Tensin 1 (Tns1), Rattus norvegicus [F1LN42]

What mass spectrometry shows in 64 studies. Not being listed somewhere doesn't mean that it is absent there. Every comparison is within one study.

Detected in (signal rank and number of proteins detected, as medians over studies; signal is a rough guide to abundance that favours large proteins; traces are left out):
- neurointermediate lobe of pituitary; no. 270 of 7400 (2 studies, 270 to 280)
- lung; no. 290 of 7600 (2 studies, 280 to 310)
- cardiomyocyte-neuron co-culture; no. 210 of 2500 (1 study)
- right ventricle; no. 320 of 5300 (1 study)
- left ventricle; no. 330 of 5400 (1 study)
- colon; no. 210 of 1800 (1 study)
- right atrium; no. 410 of 5700 (1 study)
- left atrium; no. 420 of 5600 (1 study)
- cardiomyocytes; no. 380 of 4200 (2 studies, 300 to 460)
- heart left ventricle; no. 340 of 3300 (5 studies, 160 to 720)
- biotube graft; no. 270 of 1600 (1 study)
- glomerulus; no. 560 of 6200 (1 study)
- prostate; no. 480 of 3900 (1 study)
- heart; no. 440 of 3200 (10 studies, middle half 240 to 540)
- cardiac fibroblasts; no. 470 of 2800 (1 study)
- kidney; no. 750 of 6200 (4 studies, 600 to 900)
- kidney tubules; no. 830 of 5900 (1 study)
- Sertoli cells; no. 830 of 4400 (1 study)
- atrial cardiomyocytes; no. 850 of 4400 (1 study)
- bone marrow mesenchymal stromal cells; no. 1400 of 7300 (1 study)
- trigeminal ganglion; no. 1200 of 4800 (1 study)
- spinal cord; no. 1400 of 6700 (2 studies, 1100 to 1700)
- cochlea; no. 920 of 2000 (1 study)
- skeletal muscle; no. 1300 of 3400 (1 study)
- plantaris muscle; no. 760 of 1100 (1 study)
- medial amygdala; no. 1600 of 4500 (1 study)
- submandibular gland; no. 1600 of 4700 (1 study)
- liver; no. 1600 of 3700 (7 studies, 1200 to 2200)
- cerebellar white matter; no. 1900 of 4900 (1 study)
- cerebellum molecular layer; no. 2200 of 5100 (1 study)
- testis; no. 2000 of 4400 (2 studies, 1700 to 2400)
- frontal cortex; no. 2500 of 5800 (2 studies, 2100 to 2800)
- astrocytes; no. 2000 of 3700 (1 study)
- primitive heart tube; no. 2800 of 7100 (1 study)
- brain; no. 2500 of 5400 (2 studies, 1600 to 3400)
- medial prefrontal cortex; no. 2300 of 4500 (1 study)
- nucleus accumbens; no. 2900 of 5900 (2 studies, 1100 to 4700)
- hippocampus; no. 3300 of 6800 (4 studies, 2500 to 4000)

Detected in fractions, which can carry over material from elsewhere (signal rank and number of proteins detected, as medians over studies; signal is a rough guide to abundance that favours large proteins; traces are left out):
- right ventricle, mitochondria; no. 200 of 2500 (1 study)
- L6 myoblasts, membranes; no. 820 of 6200 (1 study)

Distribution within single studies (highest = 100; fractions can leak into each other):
- lung 100, kidney 38, skeletal muscle 18, testis 8

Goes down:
- angiotumoroids of primary rat breast tumor cells co-cultured with adipose-derived microvascular fragments in low-attachment culture vs spheroids of primary rat breast tumor cells grown in low-attachment culture | angiotumoroid (tumor cells plus microvascular fragments) vs tumor cell spheroid | 2.2-fold (n=4)
- angiotumoroids of primary rat breast tumor cells co-cultured with adipose-derived microvascular fragments in low-attachment culture vs spheroids of rat adipose-derived microvascular fragments grown in low-attachment culture | angiotumoroid (tumor cells plus microvascular fragments) vs microvascular fragment spheroid | 4-fold (n=4)
- right cerebral cortex of adult rats | MCAO with 1 day reperfusion vs sham | 2.5-fold (n=4)
- colon tissue of rats | TNBS-induced ulcerative colitis vs untreated control | 1.7-fold (n=3)
- heart tissue of rats | myocardial infarction vs sham operation, 15 days after operation | 1.7-fold (n=3)

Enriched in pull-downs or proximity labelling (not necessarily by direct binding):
- anti-AKAP2 immunoprecipitations from primary rat cardiac fibroblasts | AKAP2 immunoprecipitation vs control IgG | 3400-fold (n=3)

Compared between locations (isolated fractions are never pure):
- decellularized extracellular matrix from adult Sprague-Dawley rat adrenal cortex | outer fraction vs inner fraction | 1.6-fold higher (n=6)
- Rattus norvegicus | kidney vs liver | 2.9-fold higher (n=3)
- heart tissue of rats | left atrium vs left ventricle | 1.7-fold lower (n=3)
- Rattus norvegicus | lung vs kidney | 2.5-fold higher (n=4)
- heart tissue of rats | right atrium vs right ventricle | 1.7-fold lower (n=3)
- Rattus norvegicus | leg muscle vs kidney | 1.9-fold lower (n=4)
- Rattus norvegicus | testis vs kidney | 4.3-fold lower (n=4)

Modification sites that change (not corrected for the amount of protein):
- S1089 phosphorylation (F1LN42): differentiated rat L6 myotubes | TPA vs untreated | 6.5-fold higher (n=3)
- S1137 phosphorylation (F1LN42): differentiated rat L6 myotubes | hyperosmotic stress vs untreated | 1.7-fold higher (n=3)
- S1470 phosphorylation (F1LN42): differentiated rat L6 myotubes | hyperosmotic stress vs untreated | 4.9-fold lower (n=3)
- S1480 phosphorylation (F1LN42): rat cardiac cells in an in vitro model of myocardial hypertrophy and fibrosis | myocardial hypertrophy and fibrosis model vs control | 1.8-fold lower (n=3)
- S1480 phosphorylation (F1LN42): differentiated rat L6 myotubes | DNP vs untreated | 1.6-fold lower (n=4)
- S1480 phosphorylation (F1LN42): differentiated rat L6 myotubes | hyperosmotic stress vs untreated | 5.5-fold lower (n=3)
- S1482 phosphorylation (F1LN42): differentiated rat L6 myotubes | DNP vs untreated | 1.7-fold lower (n=4)
- S1482 phosphorylation (F1LN42): differentiated rat L6 myotubes | hyperosmotic stress vs untreated | 2.5-fold lower (n=3)
- S1487 phosphorylation (F1LN42): differentiated rat L6 myotubes | DNP vs untreated | 1.6-fold lower (n=4)
- S1487 phosphorylation (F1LN42): differentiated rat L6 myotubes | hyperosmotic stress vs untreated | 4.3-fold lower (n=3)
- S1762 phosphorylation (F1LN42): differentiated rat L6 myotubes | thapsigargin vs untreated | 1.5-fold lower (n=4)
- S574 phosphorylation (F1LN42): differentiated rat L6 myotubes | hyperosmotic stress vs untreated | 2.6-fold higher (n=3)
- S606 phosphorylation (F1LN42): rat cardiac cells in an in vitro model of myocardial hypertrophy and fibrosis | myocardial hypertrophy and fibrosis model vs control | 1.6-fold lower (n=3)
- S638 phosphorylation (F1LN42): differentiated rat L6 myotubes | DNP vs untreated | 1.9-fold higher (n=4)
- S638 phosphorylation (F1LN42): differentiated rat L6 myotubes | aripiprazole vs untreated | 2-fold higher (n=4)
- S638 phosphorylation (F1LN42): differentiated rat L6 myotubes | hyperosmotic stress vs untreated | 2.9-fold higher (n=3)
- S648 phosphorylation (F1LN42): differentiated rat L6 myotubes | DNP vs untreated | 1.8-fold lower (n=4)
- S748 phosphorylation (F1LN42): rat cardiac cells in an in vitro model of myocardial hypertrophy and fibrosis | myocardial hypertrophy and fibrosis model vs control | 2.5-fold higher (n=3)
- S792 phosphorylation (F1LN42): differentiated rat L6 myotubes | DNP vs untreated | 1.8-fold higher (n=4)
- S792 phosphorylation (F1LN42): differentiated rat L6 myotubes | thapsigargin vs untreated | 2.4-fold higher (n=4)
- S792 phosphorylation (F1LN42): differentiated rat L6 myotubes | hyperosmotic stress vs untreated | 2.3-fold lower (n=3)
- S794 phosphorylation (F1LN42): differentiated rat L6 myotubes | DNP vs untreated | 1.7-fold higher (n=4)
- S886 phosphorylation (F1LN42): differentiated rat L6 myotubes | DNP vs untreated | 8.7-fold higher (n=4)
- S893 phosphorylation (F1LN42): differentiated rat L6 myotubes | aripiprazole vs untreated | quantified only in aripiprazole (n=4)
- S949 phosphorylation (F1LN42): differentiated rat L6 myotubes | DNP vs untreated | 5.9-fold higher (n=4)
- S949 phosphorylation (F1LN42): differentiated rat L6 myotubes | aripiprazole vs untreated | 4.2-fold higher (n=4)
- S949 phosphorylation (F1LN42): differentiated rat L6 myotubes | thapsigargin vs untreated | 1.6-fold lower (n=4)
- S971 phosphorylation (F1LN42): kidney of Wistar rats | cyclosporine A (3 days) vs saline vehicle | 1.7-fold higher (n=4)
- S971 phosphorylation (F1LN42): differentiated rat L6 myotubes | berberine vs untreated | 3.2-fold higher (n=4)
- S971 phosphorylation (F1LN42): differentiated rat L6 myotubes | DNP vs untreated | 6.8-fold higher (n=4)
- S971 phosphorylation (F1LN42): differentiated rat L6 myotubes | thapsigargin vs untreated | 2.6-fold lower (n=4)
- S971 phosphorylation (F1LN42): differentiated rat L6 myotubes | TPA vs untreated | 15-fold lower (n=3)
- S982 phosphorylation (F1LN42): differentiated rat L6 myotubes | berberine vs untreated | 3.5-fold higher (n=4)
- S982 phosphorylation (F1LN42): differentiated rat L6 myotubes | DNP vs untreated | 12-fold higher (n=4)
- S982 phosphorylation (F1LN42): differentiated rat L6 myotubes | aripiprazole vs untreated | 4.3-fold higher (n=4)
- S982 phosphorylation (F1LN42): differentiated rat L6 myotubes | thapsigargin vs untreated | 2.2-fold lower (n=4); this study has 2 more such comparisons
- S985 phosphorylation (F1LN42): differentiated rat L6 myotubes | berberine vs untreated | 3.6-fold higher (n=4)
- S985 phosphorylation (F1LN42): differentiated rat L6 myotubes | DNP vs untreated | 12-fold higher (n=4)
- S985 phosphorylation (F1LN42): differentiated rat L6 myotubes | aripiprazole vs untreated | 4.3-fold higher (n=4)
- S985 phosphorylation (F1LN42): differentiated rat L6 myotubes | thapsigargin vs untreated | 2.1-fold lower (n=4); this study has 2 more such comparisons
- S990 phosphorylation (F1LN42): differentiated rat L6 myotubes | thapsigargin vs untreated | 2-fold lower (n=4)
- T1438 phosphorylation (F1LN42): differentiated rat L6 myotubes | DNP vs untreated | 2.6-fold lower (n=4)
- T1579 phosphorylation (F1LN42): differentiated rat L6 myotubes | aripiprazole vs untreated | 3-fold higher (n=4)
- T565 phosphorylation (F1LN42): differentiated rat L6 myotubes | thapsigargin vs untreated | 1.6-fold lower (n=4)
- T565 phosphorylation (F1LN42): differentiated rat L6 myotubes | hyperosmotic stress vs untreated | 3.1-fold lower (n=3)
- T896 phosphorylation (F1LN42): differentiated rat L6 myotubes | aripiprazole vs untreated | quantified only in aripiprazole (n=4)
- Y1499 phosphorylation (F1LN42): differentiated rat L6 myotubes | DNP vs untreated | 3-fold lower (n=4)
- Y1499 phosphorylation (F1LN42): differentiated rat L6 myotubes | hyperosmotic stress vs untreated | 2.1-fold lower (n=3)
- Y975 phosphorylation (F1LN42): differentiated rat L6 myotubes | DNP vs untreated | 12-fold higher (n=4)